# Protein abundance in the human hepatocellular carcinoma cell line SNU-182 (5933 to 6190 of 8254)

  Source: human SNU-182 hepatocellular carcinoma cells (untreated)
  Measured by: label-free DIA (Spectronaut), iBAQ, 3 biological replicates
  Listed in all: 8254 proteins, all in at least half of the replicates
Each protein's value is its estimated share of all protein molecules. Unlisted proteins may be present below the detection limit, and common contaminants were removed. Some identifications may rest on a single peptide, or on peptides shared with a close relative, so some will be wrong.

| rank | gene name | protein | abundance (ppm) | detected in |
| --- | --- | --- | --- | --- |
| 5933 | CDAN1 | Codanin-1 | 2.3 | 3/3 |
| 5934 | BAZ2A | Bromodomain adjacent to zinc finger domain protein 2A | 2.3 | 3/3 |
| 5935 | CUEDC1 | CUE domain-containing protein 1 | 2.3 | 3/3 |
| 5936 | NEPRO | Nucleolus and neural progenitor protein | 2.3 | 3/3 |
| 5937 | CENPH | Centromere protein H | 2.3 | 3/3 |
| 5938 | CREBBP | CREB-binding protein | 2.3 | 3/3 |
| 5939 | PAPOLG | Poly(A) polymerase gamma | 2.3 | 3/3 |
| 5940 | RAP1GAP2 | Rap1 GTPase-activating protein 2 | 2.3 | 3/3 |
| 5941 | AIF1L | Allograft inflammatory factor 1-like | 2.2 | 3/3 |
| 5942 | ATF6 | Cyclic AMP-dependent transcription factor ATF-6 alpha | 2.2 | 3/3 |
| 5943 | SETMAR | Histone-lysine N-methyltransferase SETMAR | 2.2 | 3/3 |
| 5944 | MMADHC | Cobalamin trafficking protein CblD | 2.2 | 3/3 |
| 5945 | EZH2 | Histone-lysine N-methyltransferase EZH2 | 2.2 | 3/3 |
| 5946 | KIFC1 | Kinesin-like protein KIFC1 | 2.2 | 3/3 |
| 5947 | NISCH | Nischarin | 2.2 | 3/3 |
| 5948 | ELP6 | Elongator complex protein 6 | 2.2 | 3/3 |
| 5949 | MAP3K4 | Mitogen-activated protein kinase kinase kinase 4 | 2.2 | 3/3 |
| 5950 | CHD2 | Chromodomain-helicase-DNA-binding protein 2 | 2.2 | 3/3 |
| 5951 | PLXNA3 | Plexin-A3 | 2.2 | 3/3 |
| 5952 | MGRN1 | E3 ubiquitin-protein ligase MGRN1 | 2.2 | 3/3 |
| 5953 | ZC3H8 | Zinc finger CCCH domain-containing protein 8 | 2.2 | 3/3 |
| 5954 | FARS2 | Phenylalanine--tRNA ligase, mitochondrial | 2.2 | 3/3 |
| 5955 | FBXW9 | F-box/WD repeat-containing protein 9 | 2.2 | 3/3 |
| 5956 | CMC4 | Cx9C motif-containing protein 4 | 2.2 | 3/3 |
| 5957 | TBC1D7 | TBC1 domain family member 7 | 2.2 | 3/3 |
| 5958 | POLD4 | DNA polymerase delta subunit 4 | 2.2 | 3/3 |
| 5959 | TOR2A | Torsin-2A | 2.2 | 3/3 |
| 5960 | CGNL1 | Cingulin-like protein 1 | 2.2 | 3/3 |
| 5961 | TAF5 | Transcription initiation factor TFIID subunit 5 | 2.2 | 3/3 |
| 5962 | NAP1L5 | Nucleosome assembly protein 1-like 5 | 2.2 | 2/3 |
| 5963 | GRK6 | G protein-coupled receptor kinase 6 | 2.2 | 3/3 |
| 5964 | ERCC4 | DNA repair endonuclease XPF | 2.2 | 3/3 |
| 5965 | ALKBH6 | Probable RNA/DNA demethylase ALKBH6 | 2.2 | 3/3 |
| 5966 | MDK | Midkine | 2.2 | 3/3 |
| 5967 | MPLKIP | M-phase-specific PLK1-interacting protein | 2.2 | 3/3 |
| 5968 | PHC3 | Polyhomeotic-like protein 3 | 2.2 | 3/3 |
| 5969 | CTDSP1 | Carboxy-terminal domain RNA polymerase II polypeptide A small phosphatase 1 | 2.2 | 3/3 |
| 5970 | ATAD2 | ATPase family AAA domain-containing protein 2 | 2.2 | 3/3 |
| 5971 | TMEM192 | Transmembrane protein 192 | 2.2 | 3/3 |
| 5972 | CPTP | Ceramide-1-phosphate transfer protein | 2.2 | 3/3 |
| 5973 | FOXA3 | Hepatocyte nuclear factor 3-gamma | 2.2 | 2/3 |
| 5974 | DGAT1 | Diacylglycerol O-acyltransferase 1 | 2.2 | 3/3 |
| 5975 | CARD11 | Caspase recruitment domain-containing protein 11 | 2.2 | 3/3 |
| 5976 | GLI2 | Zinc finger protein GLI2 | 2.2 | 3/3 |
| 5977 | TMEM59 | Transmembrane protein 59 | 2.2 | 3/3 |
| 5978 | ZFP36L2 | mRNA decay activator protein ZFP36L2 | 2.2 | 3/3 |
| 5979 | CCDC174 | Coiled-coil domain-containing protein 174 | 2.2 | 3/3 |
| 5980 | BPTF | Nucleosome-remodeling factor subunit BPTF | 2.2 | 3/3 |
| 5981 | KIAA1217 | Sickle tail protein homolog | 2.2 | 3/3 |
| 5982 | FADS3 | Fatty acid desaturase 3 | 2.2 | 3/3 |
| 5983 | AJUBA | LIM domain-containing protein ajuba | 2.2 | 3/3 |
| 5984 | THNSL1 | Threonine synthase-like 1 | 2.2 | 3/3 |
| 5985 | PXDC1 | PX domain-containing protein 1 | 2.2 | 3/3 |
| 5986 | RILPL1 | RILP-like protein 1 | 2.2 | 3/3 |
| 5987 | NFKBIA | NF-kappa-B inhibitor alpha | 2.2 | 3/3 |
| 5988 | NFAT5 | Nuclear factor of activated T-cells 5 | 2.2 | 3/3 |
| 5989 | WIZ | Protein Wiz | 2.2 | 3/3 |
| 5990 | KIF14 | Kinesin-like protein KIF14 | 2.2 | 3/3 |
| 5991 | PEX7 | Peroxisomal targeting signal 2 receptor | 2.2 | 3/3 |
| 5992 | SMCR8 | Guanine nucleotide exchange protein SMCR8 | 2.2 | 3/3 |
| 5993 | FAM120A2P | Putative uncharacterized protein FAM120A2P | 2.2 | 2/3 |
| 5994 | RAD17 | Cell cycle checkpoint protein RAD17 | 2.2 | 3/3 |
| 5995 | CLDN1 | Claudin-1 | 2.2 | 3/3 |
| 5996 | MED30 | Mediator of RNA polymerase II transcription subunit 30 | 2.2 | 3/3 |
| 5997 | ATG2B | Autophagy-related protein 2 homolog B | 2.2 | 3/3 |
| 5998 | CYFIP2 | Cytoplasmic FMR1-interacting protein 2 | 2.1 | 3/3 |
| 5999 | ST3GAL4 | CMP-N-acetylneuraminate-beta-galactosamide-alpha-2,3-sialyltransferase 4 | 2.1 | 3/3 |
| 6000 | FOXO1 | Forkhead box protein O1 | 2.1 | 3/3 |
| 6001 | ADGRE5 | Adhesion G protein-coupled receptor E5 | 2.1 | 3/3 |
| 6002 | APOBEC3F | DNA dC->dU-editing enzyme APOBEC-3F | 2.1 | 3/3 |
| 6003 | SHKBP1 | SH3KBP1-binding protein 1 | 2.1 | 3/3 |
| 6004 | UBOX5 | RING finger protein 37 | 2.1 | 3/3 |
| 6005 | DCLK1 | Serine/threonine-protein kinase DCLK1 | 2.1 | 3/3 |
| 6006 | UTP23 | rRNA-processing protein UTP23 homolog | 2.1 | 3/3 |
| 6007 | MEIS1 | Homeobox protein Meis1 | 2.1 | 3/3 |
| 6008 | RNF220 | E3 ubiquitin-protein ligase RNF220 | 2.1 | 3/3 |
| 6009 | LDLRAP1 | Low density lipoprotein receptor adapter protein 1 | 2.1 | 3/3 |
| 6010 | PYGO2 | Pygopus homolog 2 | 2.1 | 3/3 |
| 6011 | ELMO1 | Engulfment and cell motility protein 1 | 2.1 | 3/3 |
| 6012 | TNS2 | Tensin-2 | 2.1 | 3/3 |
| 6013 | USP13 | Ubiquitin carboxyl-terminal hydrolase 13 | 2.1 | 3/3 |
| 6014 | LCMT2 | tRNA wybutosine-synthesizing protein 4 | 2.1 | 3/3 |
| 6015 | ZNG1B | Zinc-regulated GTPase metalloprotein activator 1B | 2.1 | 3/3 |
| 6016 | GORASP1 | Golgi reassembly-stacking protein 1 | 2.1 | 3/3 |
| 6017 | TPBG | Trophoblast glycoprotein | 2.1 | 3/3 |
| 6018 | HEATR5B | HEAT repeat-containing protein 5B | 2.1 | 3/3 |
| 6019 | KXD1 | KxDL motif-containing protein 1 | 2.1 | 2/3 |
| 6020 | IPO13 | Importin-13 | 2.1 | 3/3 |
| 6021 | TTC38 | Tetratricopeptide repeat protein 38 | 2.1 | 3/3 |
| 6022 | SSBP2 | Single-stranded DNA-binding protein 2 | 2.1 | 3/3 |
| 6023 | FAM50B | Protein FAM50B | 2.1 | 3/3 |
| 6024 | CDC42BPA | Serine/threonine-protein kinase MRCK alpha | 2.1 | 3/3 |
| 6025 | SHCBP1 | SHC SH2 domain-binding protein 1 | 2.1 | 3/3 |
| 6026 | PM20D2 | Xaa-Arg dipeptidase | 2.1 | 3/3 |
| 6027 | SLC9A6 | Sodium/hydrogen exchanger 6 | 2.1 | 3/3 |
| 6028 | TAF10 | Transcription initiation factor TFIID subunit 10 | 2.1 | 3/3 |
| 6029 | DCAF10 | DDB1- and CUL4-associated factor 10 | 2.1 | 3/3 |
| 6030 | PIK3CA | Phosphatidylinositol 4,5-bisphosphate 3-kinase catalytic subunit alpha isoform | 2.1 | 3/3 |
| 6031 | MYO5A | Unconventional myosin-Va | 2.1 | 3/3 |
| 6032 | DDX19B | ATP-dependent RNA helicase DDX19B | 2.1 | 3/3 |
| 6033 | RS1 | Retinoschisin | 2.1 | 3/3 |
| 6034 | FBXL20 | F-box/LRR-repeat protein 20 | 2.1 | 3/3 |
| 6035 | RXRB | Retinoic acid receptor RXR-beta | 2.1 | 3/3 |
| 6036 | SYTL5 | Synaptotagmin-like protein 5 | 2.1 | 3/3 |
| 6037 | ORC1 | Origin recognition complex subunit 1 | 2.1 | 3/3 |
| 6038 | KDM5A | Lysine-specific demethylase 5A | 2.1 | 3/3 |
| 6039 | MON1B | Vacuolar fusion protein MON1 homolog B | 2 | 3/3 |
| 6040 | SCAMP5 | Secretory carrier-associated membrane protein 5 | 2 | 2/3 |
| 6041 | KLF5 | Krueppel-like factor 5 | 2 | 3/3 |
| 6042 | NSMCE4A | Non-structural maintenance of chromosomes element 4 homolog A | 2 | 3/3 |
| 6043 | ARRB2 | Beta-arrestin-2 | 2 | 3/3 |
| 6044 | BAG4 | BAG family molecular chaperone regulator 4 | 2 | 3/3 |
| 6045 | ARHGAP31 | Rho GTPase-activating protein 31 | 2 | 3/3 |
| 6046 | DPP8 | Dipeptidyl peptidase 8 | 2 | 3/3 |
| 6047 | SLC19A1 | Reduced folate transporter | 2 | 3/3 |
| 6048 | GFOD1 | Glucose-fructose oxidoreductase domain-containing protein 1 | 2 | 3/3 |
| 6049 | CDC25C | M-phase inducer phosphatase 3 | 2 | 3/3 |
| 6050 | CYP2U1 | Cytochrome P450 2U1 | 2 | 3/3 |
| 6051 | METTL2A | tRNA N(3)-cytidine methyltransferase METTL2A | 2 | 3/3 |
| 6052 | CENPC | Centromere protein C | 2 | 3/3 |
| 6053 | PEX1 | Peroxisomal ATPase PEX1 | 2 | 3/3 |
| 6054 | NFXL1 | NF-X1-type zinc finger protein NFXL1 | 2 | 3/3 |
| 6055 | MPG | DNA-3-methyladenine glycosylase | 2 | 3/3 |
| 6056 | SLC7A6OS | Probable RNA polymerase II nuclear localization protein SLC7A6OS | 2 | 3/3 |
| 6057 | ASB3 | Ankyrin repeat and SOCS box protein 3 | 2 | 3/3 |
| 6058 | KIF21A | Kinesin-like protein KIF21A | 2 | 3/3 |
| 6059 | FBXO11 | F-box only protein 11 | 2 | 3/3 |
| 6060 | DIP2A | Disco-interacting protein 2 homolog A | 2 | 3/3 |
| 6061 | TBCK | TBC domain-containing protein kinase-like protein | 2 | 3/3 |
| 6062 | GMIP | GEM-interacting protein | 2 | 3/3 |
| 6063 | CTU1 | Cytoplasmic tRNA 2-thiolation protein 1 | 2 | 3/3 |
| 6064 | FRYL | Protein furry homolog-like | 2 | 3/3 |
| 6065 | FZD2 | Frizzled-2 | 2 | 3/3 |
| 6066 | TMEM184C | Transmembrane protein 184C | 2 | 3/3 |
| 6067 | UNC13B | Protein unc-13 homolog B | 2 | 3/3 |
| 6068 | DNAJB5 | DnaJ homolog subfamily B member 5 | 2 | 3/3 |
| 6069 | PDZD8 | PDZ domain-containing protein 8 | 2 | 3/3 |
| 6070 | SLIT1 | Slit homolog 1 protein | 2 | 3/3 |
| 6071 | NUAK1 | NUAK family SNF1-like kinase 1 | 2 | 3/3 |
| 6072 | MATN2 | Matrilin-2 | 2 | 3/3 |
| 6073 | MANBA | Beta-mannosidase | 2 | 3/3 |
| 6074 | CDC7 | Cell division cycle 7-related protein kinase | 2 | 3/3 |
| 6075 | LIG4 | DNA ligase 4 | 2 | 3/3 |
| 6076 | ZFYVE27 | Protrudin | 2 | 3/3 |
| 6077 | ANKRD13A | Ankyrin repeat domain-containing protein 13A | 2 | 3/3 |
| 6078 | TFPI2 | Tissue factor pathway inhibitor 2 | 2 | 3/3 |
| 6079 | DNMBP | Dynamin-binding protein | 2 | 3/3 |
| 6080 | WDR47 | WD repeat-containing protein 47 | 2 | 3/3 |
| 6081 | JTB | Protein JTB | 2 | 3/3 |
| 6082 | ACTR8 | Actin-related protein 8 | 2 | 3/3 |
| 6083 | ANKS1A | Ankyrin repeat and SAM domain-containing protein 1A | 2 | 3/3 |
| 6084 | RECQL5 | ATP-dependent DNA helicase Q5 | 2 | 3/3 |
| 6085 | SMC6 | Structural maintenance of chromosomes protein 6 | 2 | 3/3 |
| 6086 | TSPYL4 | Testis-specific Y-encoded-like protein 4 | 2 | 3/3 |
| 6087 | POLR1H | DNA-directed RNA polymerase I subunit RPA12 | 2 | 2/3 |
| 6088 | GSTCD | Glutathione S-transferase C-terminal domain-containing protein | 2 | 3/3 |
| 6089 | NIBAN1 | Protein Niban 1 | 2 | 3/3 |
| 6090 | FOXL2 | Forkhead box protein L2 | 2 | 3/3 |
| 6091 | BAP1 | Ubiquitin carboxyl-terminal hydrolase BAP1 | 2 | 3/3 |
| 6092 | ATF1 | Cyclic AMP-dependent transcription factor ATF-1 | 2 | 3/3 |
| 6093 | HSPA1L | Heat shock 70 kDa protein 1-like | 2 | 3/3 |
| 6094 | ACSM2B | Acyl-coenzyme A synthetase ACSM2B, mitochondrial | 2 | 3/3 |
| 6095 | ECT2 | Protein ECT2 | 2 | 3/3 |
| 6096 | DCAF1 | DDB1- and CUL4-associated factor 1 | 2 | 3/3 |
| 6097 | DHRS11 | Dehydrogenase/reductase SDR family member 11 | 2 | 3/3 |
| 6098 | SERINC1 | Serine incorporator 1 | 2 | 3/3 |
| 6099 | ITPRIP | Inositol 1,4,5-trisphosphate receptor-interacting protein | 2 | 3/3 |
| 6100 | DGKA | Diacylglycerol kinase alpha | 2 | 3/3 |
| 6101 | RBM47 | RNA-binding protein 47 | 2 | 3/3 |
| 6102 | RAB28 | Ras-related protein Rab-28 | 2 | 3/3 |
| 6103 | ABCA6 | ATP-binding cassette sub-family A member 6 | 2 | 3/3 |
| 6104 | CLU | Clusterin | 2 | 3/3 |
| 6105 | C2orf69 | Mitochondrial protein C2orf69 | 2 | 3/3 |
| 6106 | STK32C | Serine/threonine-protein kinase 32C | 2 | 3/3 |
| 6107 | MARK1 | Serine/threonine-protein kinase MARK1 | 1.9 | 3/3 |
| 6108 | COQ8A | Atypical kinase COQ8A, mitochondrial | 1.9 | 3/3 |
| 6109 | NOTCH3 | Neurogenic locus notch homolog protein 3 | 1.9 | 3/3 |
| 6110 | LATS1 | Serine/threonine-protein kinase LATS1 | 1.9 | 3/3 |
| 6111 | GPAT4 | Glycerol-3-phosphate acyltransferase 4 | 1.9 | 3/3 |
| 6112 | SLC25A40 | Mitochondrial glutathione transporter SLC25A40 | 1.9 | 3/3 |
| 6113 | FAM3A | Protein FAM3A | 1.9 | 3/3 |
| 6114 | CTSV | Cathepsin L2 | 1.9 | 3/3 |
| 6115 | BIRC5 | Baculoviral IAP repeat-containing protein 5 | 1.9 | 2/3 |
| 6116 | HDAC4 | Histone deacetylase 4 | 1.9 | 3/3 |
| 6117 | ST3GAL6 | Type 2 lactosamine alpha-2,3-sialyltransferase | 1.9 | 3/3 |
| 6118 | TXNDC11 | Thioredoxin domain-containing protein 11 | 1.9 | 3/3 |
| 6119 | COMTD1 | Catechol O-methyltransferase domain-containing protein 1 | 1.9 | 3/3 |
| 6120 | HDDC3 | Guanosine-3',5'-bis(diphosphate) 3'-pyrophosphohydrolase MESH1 | 1.9 | 3/3 |
| 6121 | TUBGCP6 | Gamma-tubulin complex component 6 | 1.9 | 3/3 |
| 6122 | TFDP1 | Transcription factor Dp-1 | 1.9 | 3/3 |
| 6123 | ARHGEF11 | Rho guanine nucleotide exchange factor 11 | 1.9 | 3/3 |
| 6124 | MED31 | Mediator of RNA polymerase II transcription subunit 31 | 1.9 | 3/3 |
| 6125 | FAT1 | Protocadherin Fat 1 | 1.9 | 3/3 |
| 6126 | STBD1 | Starch-binding domain-containing protein 1 | 1.9 | 3/3 |
| 6127 | NRK | Nik-related protein kinase | 1.9 | 3/3 |
| 6128 | C12orf57 | Protein C10 | 1.9 | 3/3 |
| 6129 | SAC3D1 | SAC3 domain-containing protein 1 | 1.9 | 3/3 |
| 6130 | TRRAP | Transformation/transcription domain-associated protein | 1.9 | 3/3 |
| 6131 | PI4K2B | Phosphatidylinositol 4-kinase type 2-beta | 1.9 | 3/3 |
| 6132 | ZNF92 | Zinc finger protein 92 | 1.9 | 3/3 |
| 6133 | SLC1A4 | Neutral amino acid transporter A | 1.9 | 3/3 |
| 6134 | FCHSD2 | F-BAR and double SH3 domains protein 2 | 1.9 | 3/3 |
| 6135 | RMC1 | Regulator of MON1-CCZ1 complex | 1.9 | 3/3 |
| 6136 | INTS6 | Integrator complex subunit 6 | 1.9 | 3/3 |
| 6137 | MED14 | Mediator of RNA polymerase II transcription subunit 14 | 1.9 | 3/3 |
| 6138 | FGD4 | FYVE, RhoGEF and PH domain-containing protein 4 | 1.9 | 3/3 |
| 6139 | TCF12 | Transcription factor 12 | 1.9 | 3/3 |
| 6140 | F13A1 | Coagulation factor XIII A chain | 1.9 | 3/3 |
| 6141 | LHFPL2 | LHFPL tetraspan subfamily member 2 protein | 1.9 | 3/3 |
| 6142 | CASP2 | Caspase-2 | 1.9 | 3/3 |
| 6143 | NCOA3 | Nuclear receptor coactivator 3 | 1.9 | 3/3 |
| 6144 | MIDEAS | Mitotic deacetylase-associated SANT domain protein | 1.9 | 3/3 |
| 6145 | ITPR2 | Inositol 1,4,5-trisphosphate-gated calcium channel ITPR2 | 1.9 | 3/3 |
| 6146 | FOXO3B | Forkhead box protein O3B | 1.9 | 3/3 |
| 6147 | XYLT2 | Xylosyltransferase 2 | 1.9 | 3/3 |
| 6148 | NHLRC3 | NHL repeat-containing protein 3 | 1.9 | 3/3 |
| 6149 | RAD51 | DNA repair protein RAD51 homolog 1 | 1.9 | 3/3 |
| 6150 | NHEJ1 | Non-homologous end-joining factor 1 | 1.9 | 3/3 |
| 6151 | TIMP2 | Metalloproteinase inhibitor 2 | 1.9 | 3/3 |
| 6152 | ARHGEF28 | Rho guanine nucleotide exchange factor 28 | 1.9 | 3/3 |
| 6153 | CDK12 | Cyclin-dependent kinase 12 | 1.9 | 3/3 |
| 6154 | PARP2 | Poly [ADP-ribose] polymerase 2 | 1.9 | 3/3 |
| 6155 | ADAM17 | Disintegrin and metalloproteinase domain-containing protein 17 | 1.9 | 3/3 |
| 6156 | PDSS2 | All trans-polyprenyl-diphosphate synthase PDSS2 | 1.9 | 3/3 |
| 6157 | MEF2B | Myocyte-specific enhancer factor 2B | 1.9 | 3/3 |
| 6158 | DUSP22 | Dual specificity protein phosphatase 22 | 1.9 | 3/3 |
| 6159 | PPP2R2D | Serine/threonine-protein phosphatase 2A 55 kDa regulatory subunit B delta isoform | 1.9 | 3/3 |
| 6160 | ARHGEF35 | Rho guanine nucleotide exchange factor 35 | 1.9 | 3/3 |
| 6161 | PWWP2A | PWWP domain-containing protein 2A | 1.9 | 3/3 |
| 6162 | SLC4A7 | Sodium bicarbonate cotransporter 3 | 1.9 | 3/3 |
| 6163 | SENP2 | Sentrin-specific protease 2 | 1.9 | 3/3 |
| 6164 | MIB2 | E3 ubiquitin-protein ligase MIB2 | 1.9 | 3/3 |
| 6165 | HCFC2 | Host cell factor 2 | 1.9 | 3/3 |
| 6166 | THADA | tRNA (32-2'-O)-methyltransferase regulator THADA | 1.9 | 3/3 |
| 6167 | FBXO21 | F-box only protein 21 | 1.8 | 3/3 |
| 6168 | MTFMT | Methionyl-tRNA formyltransferase, mitochondrial | 1.8 | 3/3 |
| 6169 | CHKA | Choline kinase alpha | 1.8 | 3/3 |
| 6170 | TRIM3 | Tripartite motif-containing protein 3 | 1.8 | 3/3 |
| 6171 | CCNA2 | Cyclin-A2 | 1.8 | 3/3 |
| 6172 | DST | Dystonin | 1.8 | 3/3 |
| 6173 | RRN3 | RNA polymerase I-specific transcription initiation factor RRN3 | 1.8 | 3/3 |
| 6174 | SMAD5 | Mothers against decapentaplegic homolog 5 | 1.8 | 3/3 |
| 6175 | SPAG1 | Sperm-associated antigen 1 | 1.8 | 3/3 |
| 6176 | PIP5K1C | Phosphatidylinositol 4-phosphate 5-kinase type-1 gamma | 1.8 | 3/3 |
| 6177 | PNISR | Arginine/serine-rich protein PNISR | 1.8 | 3/3 |
| 6178 | SIAE | Sialate O-acetylesterase | 1.8 | 3/3 |
| 6179 | USP3 | Ubiquitin carboxyl-terminal hydrolase 3 | 1.8 | 3/3 |
| 6180 | NFATC4 | Nuclear factor of activated T-cells, cytoplasmic 4 | 1.8 | 3/3 |
| 6181 | DCP2 | m7GpppN-mRNA hydrolase | 1.8 | 3/3 |
| 6182 | MAPDA | N6-Methyl-AMP deaminase | 1.8 | 3/3 |
| 6183 | ARID4B | AT-rich interactive domain-containing protein 4B | 1.8 | 3/3 |
| 6184 | TAF1C | TATA box-binding protein-associated factor RNA polymerase I subunit C | 1.8 | 3/3 |
| 6185 | GAS6 | Growth arrest-specific protein 6 | 1.8 | 3/3 |
| 6186 | ATAD2B | ATPase family AAA domain-containing protein 2B | 1.8 | 3/3 |
| 6187 | ME3 | NADP-dependent malic enzyme, mitochondrial | 1.8 | 3/3 |
| 6188 | MT-ND2 | NADH-ubiquinone oxidoreductase chain 2 | 1.8 | 3/3 |
| 6189 | GPR107 | Protein GPR107 | 1.8 | 3/3 |
| 6190 | WDR83 | WD repeat domain-containing protein 83 | 1.8 | 3/3 |